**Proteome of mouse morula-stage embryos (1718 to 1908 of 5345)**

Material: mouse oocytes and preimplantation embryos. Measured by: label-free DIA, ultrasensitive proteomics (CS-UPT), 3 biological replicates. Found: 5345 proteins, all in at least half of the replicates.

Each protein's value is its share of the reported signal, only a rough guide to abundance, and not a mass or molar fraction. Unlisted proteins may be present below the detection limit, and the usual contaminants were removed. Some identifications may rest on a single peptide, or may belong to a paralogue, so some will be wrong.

  Gpcpd1 (Glycerophosphocholine phosphodiesterase GPCPD1) [Q8C0L9]  74 ppm
  Gk5 (Glycerol kinase 5) [Q8BX05]  74 ppm
  Itsn1 (Intersectin-1) [Q9Z0R4]  74 ppm
  Fus (RNA-binding protein FUS) [P56959]  74 ppm
  Kif5b (Kinesin-1 heavy chain) [Q61768]  74 ppm
  Ddx56 (Probable ATP-dependent RNA helicase DDX56) [Q9D0R4]  74 ppm
  Ebpl (Emopamil-binding protein-like) [Q9D0P0]  74 ppm
  Akr1b7 (Aldo-keto reductase family 1 member B7) [P21300]  74 ppm
  Ugdh (UDP-glucose 6-dehydrogenase) [O70475]  74 ppm
  Ndufs3 (NADH dehydrogenase [ubiquinone] iron-sulfur protein 3, mitochondrial) [Q9DCT2]  74 ppm
  Cfdp1 (Craniofacial development protein 1) [O88271]  73 ppm
  Agps (Alkyldihydroxyacetonephosphate synthase, peroxisomal) [Q8C0I1]  73 ppm
  Itga6 (Integrin alpha-6) [Q61739]  73 ppm
  Fdxr (NADPH:adrenodoxin oxidoreductase, mitochondrial) [Q61578]  73 ppm
  Dcp1a (mRNA-decapping enzyme 1A) [Q91YD3]  73 ppm
  Afg3l1 (Mitochondrial inner membrane m-AAA protease component AFG3L1) [Q920A7]  73 ppm
  Parp12 (Protein mono-ADP-ribosyltransferase PARP12) [Q8BZ20]  73 ppm
  Rock1 (Rho-associated protein kinase 1) [P70335]  73 ppm
  Pdcd10 (Programmed cell death protein 10) [Q8VE70]  73 ppm
  Abcb7 (Iron-sulfur clusters transporter ABCB7, mitochondrial) [Q61102]  73 ppm
  Dnajb4 (DnaJ homolog subfamily B member 4) [Q9D832]  73 ppm
  Bnip3l (BCL2/adenovirus E1B 19 kDa protein-interacting protein 3-like) [Q9Z2F7]  73 ppm
  Vti1b (Vesicle transport through interaction with t-SNAREs homolog 1B) [O88384]  73 ppm
  Mta2 (Metastasis-associated protein MTA2) [Q9R190]  73 ppm
  Bcl2l13 (Bcl-2-like protein 13) [P59017]  73 ppm
  Ndufb4 (NADH dehydrogenase [ubiquinone] 1 beta subcomplex subunit 4) [Q9CQC7]  73 ppm
  Ndufaf4 (NADH dehydrogenase [ubiquinone] 1 alpha subcomplex assembly factor 4) [Q9D1H6]  73 ppm
  Abhd10 (Palmitoyl-protein thioesterase ABHD10, mitochondrial) [Q6PE15]  73 ppm
  Wwc2 (Protein WWC2) [Q6NXJ0]  73 ppm
  Sf3b1 (Splicing factor 3B subunit 1) [Q99NB9]  73 ppm
  Elac2 (Zinc phosphodiesterase ELAC protein 2) [Q80Y81]  73 ppm
  Xpo5 (Exportin-5) [Q924C1]  73 ppm
  Sdcbp (Syntenin-1) [O08992]  73 ppm
  Prpf3 (U4/U6 small nuclear ribonucleoprotein Prp3) [Q922U1]  73 ppm
  Ehd1 (EH domain-containing protein 1) [Q9WVK4]  73 ppm
  Traf4 (TNF receptor-associated factor 4) [Q61382]  72 ppm
  Rab33b (Ras-related protein Rab-33B) [O35963]  72 ppm
  Nbr1 (Next to BRCA1 gene 1 protein) [P97432]  72 ppm
  Rdh10 (Retinol dehydrogenase 10) [Q8VCH7]  72 ppm
  Ppme1 (Protein phosphatase methylesterase 1) [Q8BVQ5]  72 ppm
  Akr1b8 (Aldose reductase-related protein 2) [P45377]  72 ppm
  Zw10 (Centromere/kinetochore protein zw10 homolog) [O54692]  72 ppm
  Faf1 (FAS-associated factor 1) [P54731]  72 ppm
  Nudt9 (ADP-ribose pyrophosphatase, mitochondrial) [Q8BVU5]  72 ppm
  Dcps (m7GpppX diphosphatase) [Q9DAR7]  72 ppm
  Pfkm (ATP-dependent 6-phosphofructokinase, muscle type) [P47857]  72 ppm
  Ehd3 (EH domain-containing protein 3) [Q9QXY6]  72 ppm
  Nop2 (28S rRNA (cytosine-C(5))-methyltransferase) [Q922K7]  72 ppm
  Mcmbp (Mini-chromosome maintenance complex-binding protein) [Q8R3C0]  71 ppm
  Ppp1cc (Serine/threonine-protein phosphatase PP1-gamma catalytic subunit) [P63087]  71 ppm
  Rdh11 (Retinol dehydrogenase 11) [Q9QYF1]  71 ppm
  Igsf8 (Immunoglobulin superfamily member 8) [Q8R366]  71 ppm
  Nt5c2 (Cytosolic purine 5'-nucleotidase) [Q3V1L4]  71 ppm
  Sin3a (Paired amphipathic helix protein Sin3a) [Q60520]  71 ppm
  Pmpcb (Mitochondrial-processing peptidase subunit beta) [Q9CXT8]  71 ppm
  Tsg101 (Tumor susceptibility gene 101 protein) [Q61187]  71 ppm
  Abi1 (Abl interactor 1) [Q8CBW3]  71 ppm
  Rrbp1 (Ribosome-binding protein 1) [Q99PL5]  71 ppm
  Nae1 (NEDD8-activating enzyme E1 regulatory subunit) [Q8VBW6]  71 ppm
  Pts (6-pyruvoyl tetrahydrobiopterin synthase) [Q9R1Z7]  71 ppm
  Atxn2 (Ataxin-2) [O70305]  71 ppm
  Me1 (NADP-dependent malic enzyme) [P06801]  71 ppm
  Ube2d2 (Ubiquitin-conjugating enzyme E2 D2) [P62838]  71 ppm
  Rsl24d1 (Probable ribosome biogenesis protein RLP24) [Q99L28]  71 ppm
  Ptpa (Serine/threonine-protein phosphatase 2A activator) [P58389]  71 ppm
  Skic8 (Superkiller complex protein 8) [Q9ERF3]  71 ppm
  Clpp (ATP-dependent Clp protease proteolytic subunit, mitochondrial) [O88696]  70 ppm
  Psmc5 (26S proteasome regulatory subunit 8) [P62196]  70 ppm
  Pym1 (Partner of Y14 and mago) [Q8CHP5]  70 ppm
  Zbtb8os (Protein archease) [Q505B7]  70 ppm
  Smarcd2 (SWI/SNF-related matrix-associated actin-dependent regulator of chromatin subfamily D member 2) [Q99JR8]  70 ppm
  Znf771 (Zinc finger protein 771) [Q8BJ90]  70 ppm
  Tmem126a (Transmembrane protein 126A) [Q9D8Y1]  70 ppm
  Iars2 (Isoleucine--tRNA ligase, mitochondrial) [Q8BIJ6]  70 ppm
  Lin54 (Protein lin-54 homolog) [Q571G4]  70 ppm, found in 2 of 3
  Nxf1 (Nuclear RNA export factor 1) [Q99JX7]  70 ppm
  Htra1 (Serine protease HTRA1) [Q9R118]  70 ppm
  Cope (Coatomer subunit epsilon) [O89079]  70 ppm
  Ube2w (Ubiquitin-conjugating enzyme E2 W) [Q8VDW4]  70 ppm
  Sel1l (Protein sel-1 homolog 1) [Q9Z2G6]  70 ppm
  Mindy1 (Ubiquitin carboxyl-terminal hydrolase MINDY-1) [Q76LS9]  70 ppm
  Igf2bp3 (Insulin-like growth factor 2 mRNA-binding protein 3) [Q9CPN8]  69 ppm
  Wasf2 (Actin-binding protein WASF2) [Q8BH43]  69 ppm
  Ctps2 (CTP synthase 2) [P70303]  69 ppm
  Tiprl (TIP41-like protein) [Q8BH58]  69 ppm
  Rbm27 (RNA-binding protein 27) [Q5SFM8]  69 ppm
  Bspry (B box and SPRY domain-containing protein) [Q80YW5]  69 ppm
  Tusc3 (Dolichyl-diphosphooligosaccharide--protein glycosyltransferase subunit TUSC3) [Q8BTV1]  69 ppm
  Lasp1 (LIM and SH3 domain protein 1) [Q61792]  69 ppm
  Akt3 (RAC-gamma serine/threonine-protein kinase) [Q9WUA6]  69 ppm
  RtcA (RNA 3'-terminal phosphate cyclase) [Q9D7H3]  69 ppm
  Tra2b (Transformer-2 protein homolog beta) [P62996]  69 ppm
  Sytl4 (Synaptotagmin-like protein 4) [Q9R0Q1]  69 ppm
  Hnrnpdl (Heterogeneous nuclear ribonucleoprotein D-like) [Q9Z130]  69 ppm
  Snx18 (Sorting nexin-18) [Q91ZR2]  69 ppm
  Alad (Delta-aminolevulinic acid dehydratase) [P10518]  69 ppm
  Ndufa2 (NADH dehydrogenase [ubiquinone] 1 alpha subcomplex subunit 2) [Q9CQ75]  69 ppm
  Mapk9 (Mitogen-activated protein kinase 9) [Q9WTU6]  69 ppm
  Gnl3 (Guanine nucleotide-binding protein-like 3) [Q8CI11]  69 ppm
  Nopchap1 (NOP protein chaperone 1) [Q9CX66]  68 ppm
  Mat1a (S-adenosylmethionine synthase isoform type-1) [Q91X83]  68 ppm
  Nsmce3 (Non-structural maintenance of chromosomes element 3 homolog) [Q9CPR8]  68 ppm
  Tmem11 (Transmembrane protein 11, mitochondrial) [Q8BK08]  68 ppm
  Vps29 (Vacuolar protein sorting-associated protein 29) [Q9QZ88]  68 ppm
  Cutc (Copper homeostasis protein cutC homolog) [Q9D8X1]  68 ppm
  Dcaf11 (DDB1- and CUL4-associated factor 11) [Q91VU6]  68 ppm
  Rbm42 (RNA-binding protein 42) [Q91V81]  68 ppm
  Cherp (Calcium homeostasis endoplasmic reticulum protein) [Q8CGZ0]  68 ppm
  Echdc2 (Enoyl-CoA hydratase domain-containing protein 2, mitochondrial) [Q3TLP5]  68 ppm
  Rubcn (Run domain Beclin-1-interacting and cysteine-rich domain-containing protein) [Q80U62]  68 ppm
  Bcap31 (B-cell receptor-associated protein 31) [Q61335]  68 ppm
  Vps33b (Vacuolar protein sorting-associated protein 33B) [P59016]  68 ppm
  Ndufb8 (NADH dehydrogenase [ubiquinone] 1 beta subcomplex subunit 8, mitochondrial) [Q9D6J5]  68 ppm
  U2af2 (Splicing factor U2AF 65 kDa subunit) [P26369]  68 ppm
  Rprd1b (Regulation of nuclear pre-mRNA domain-containing protein 1B) [Q9CSU0]  68 ppm
  Cobll1 (Cordon-bleu protein-like 1) [Q3UMF0]  68 ppm
  Ulk1 (Serine/threonine-protein kinase ULK1) [O70405]  68 ppm
  Vcpip1 (Deubiquitinating protein VCPIP1) [Q8CDG3]  68 ppm
  Q91V76 (Ester hydrolase C11orf54 homolog)  68 ppm
  Prkcd (Protein kinase C delta type) [P28867]  68 ppm
  Stk38l (Serine/threonine-protein kinase 38-like) [Q7TSE6]  67 ppm
  Dnpep (Aspartyl aminopeptidase) [Q9Z2W0]  67 ppm
  Snw1 (SNW domain-containing protein 1) [Q9CSN1]  67 ppm
  Dbt (Lipoamide acyltransferase component of branched-chain alpha-keto acid dehydrogenase complex, mitochondrial) [P53395]  67 ppm
  Cdc42bpb (Serine/threonine-protein kinase MRCK beta) [Q7TT50]  67 ppm
  Rbm12 (RNA-binding protein 12) [Q8R4X3]  67 ppm
  Psme4 (Proteasome activator complex subunit 4) [Q5SSW2]  67 ppm
  Rpl7l1 (Large ribosomal subunit protein uL30-like 1) [Q9D8M4]  67 ppm
  Cox7a2l (Cytochrome c oxidase subunit 7A2-like, mitochondrial) [Q61387]  67 ppm
  Yipf1 (Protein YIPF1) [Q91VU1]  67 ppm
  Pwp2 (Periodic tryptophan protein 2 homolog) [Q8BU03]  67 ppm
  Sephs1 (Selenide, water dikinase 1) [Q8BH69]  67 ppm
  Galnt2 (Polypeptide N-acetylgalactosaminyltransferase 2) [Q6PB93]  67 ppm
  Cnot10 (CCR4-NOT transcription complex subunit 10) [Q8BH15]  67 ppm
  Nup88 (Nuclear pore complex protein Nup88) [Q8CEC0]  67 ppm
  Tial1 (Nucleolysin TIAR) [P70318]  67 ppm
  Rrp1 (Ribosomal RNA processing protein 1 homolog A) [P56183]  67 ppm
  Kif22 (Kinesin-like protein KIF22) [Q3V300]  67 ppm
  Naa16 (N-alpha-acetyltransferase 16, NatA auxiliary subunit) [Q9DBB4]  66 ppm
  Pabpn1 (Polyadenylate-binding protein 2) [Q8CCS6]  66 ppm
  Nmt1 (Glycylpeptide N-tetradecanoyltransferase 1) [O70310]  66 ppm
  Ndufa10 (NADH dehydrogenase [ubiquinone] 1 alpha subcomplex subunit 10, mitochondrial) [Q99LC3]  66 ppm
  Stk24 (Serine/threonine-protein kinase 24) [Q99KH8]  66 ppm
  Nsun5 (28S rRNA (cytosine-C(5))-methyltransferase) [Q8K4F6]  66 ppm
  Ube2h (Ubiquitin-conjugating enzyme E2 H) [P62257]  66 ppm
  Fbxl20 (F-box/LRR-repeat protein 20) [Q9CZV8]  66 ppm
  Rpe (Ribulose-phosphate 3-epimerase) [Q8VEE0]  66 ppm
  Bzw2 (eIF5-mimic protein 1) [Q91VK1]  66 ppm
  Calb1 (Calbindin) [P12658]  66 ppm
  Srsf10 (Serine/arginine-rich splicing factor 10) [Q9R0U0]  66 ppm
  Spag9 (C-Jun-amino-terminal kinase-interacting protein 4) [Q58A65]  66 ppm
  Ifit1 (Antiviral innate immune response effector IFIT1) [Q64282]  66 ppm
  Rpa3 (Replication protein A 14 kDa subunit) [Q9CQ71]  66 ppm
  Cnot9 (CCR4-NOT transcription complex subunit 9) [Q9JKY0]  66 ppm
  Ap1g1 (AP-1 complex subunit gamma-1) [P22892]  66 ppm
  Reps1 (RalBP1-associated Eps domain-containing protein 1) [O54916]  66 ppm
  Gnas (Guanine nucleotide-binding protein G(s) subunit alpha isoforms short) [P63094]  66 ppm
  Pgrmc1 (Membrane-associated progesterone receptor component 1) [O55022]  65 ppm
  Tsn (Translin) [Q62348]  65 ppm
  Celf1 (CUGBP Elav-like family member 1) [P28659]  65 ppm
  Prkaca (cAMP-dependent protein kinase catalytic subunit alpha) [P05132]  65 ppm
  Acads (Short-chain specific acyl-CoA dehydrogenase, mitochondrial) [Q07417]  65 ppm
  Thg1l (Probable tRNA(His) guanylyltransferase) [Q9CY52]  65 ppm
  Mrps28 (Small ribosomal subunit protein bS1m) [Q9CY16]  65 ppm
  Cc2d1a (Coiled-coil and C2 domain-containing protein 1A) [Q8K1A6]  65 ppm
  Acaa2 (3-ketoacyl-CoA thiolase, mitochondrial) [Q8BWT1]  65 ppm
  Chm (Rab proteins geranylgeranyltransferase component A 1) [Q9QXG2]  65 ppm
  Pbk (Lymphokine-activated killer T-cell-originated protein kinase) [Q9JJ78]  65 ppm
  Sec16a (Protein transport protein Sec16A) [E9QAT4]  65 ppm
  Blvra (Biliverdin reductase A) [Q9CY64]  65 ppm
  Bola1 (BolA-like protein 1) [Q9D8S9]  65 ppm
  Bscl2 (Seipin) [Q9Z2E9]  65 ppm
  Cdk11b (Cyclin-dependent kinase 11B) [P24788]  65 ppm
  Rnf220 (E3 ubiquitin-protein ligase Rnf220) [Q6PDX6]  65 ppm
  Wbp11 (WW domain-binding protein 11) [Q923D5]  65 ppm
  Helz (Probable helicase with zinc finger domain) [Q6DFV5]  64 ppm
  Gale (UDP-glucose 4-epimerase) [Q8R059]  64 ppm
  Txn (Thioredoxin) [P10639]  64 ppm
  Ube3a (Ubiquitin-protein ligase E3A) [O08759]  64 ppm
  Kif20a (Kinesin-like protein KIF20A) [P97329]  64 ppm
  Pigs (GPI-anchor transamidase component PIGS) [Q6PD26]  64 ppm
  Pmpca (Mitochondrial-processing peptidase subunit alpha) [Q9DC61]  64 ppm
  Mgp (Matrix Gla protein) [P19788]  64 ppm
  Cog5 (Conserved oligomeric Golgi complex subunit 5) [Q8C0L8]  64 ppm
  Ppih (Peptidyl-prolyl cis-trans isomerase H) [Q9D868]  64 ppm
  Tomm40 (Mitochondrial import receptor subunit TOM40 homolog) [Q9QYA2]  64 ppm
  Lgals8 (Galectin-8) [Q9JL15]  64 ppm
  Rnmt (mRNA cap guanine-N(7) methyltransferase) [Q9D0L8]  64 ppm
  Gapvd1 (GTPase-activating protein and VPS9 domain-containing protein 1) [Q6PAR5]  64 ppm
  Sap18 (Histone deacetylase complex subunit SAP18) [O55128]  64 ppm
  Ezh2 (Histone-lysine N-methyltransferase EZH2) [Q61188]  64 ppm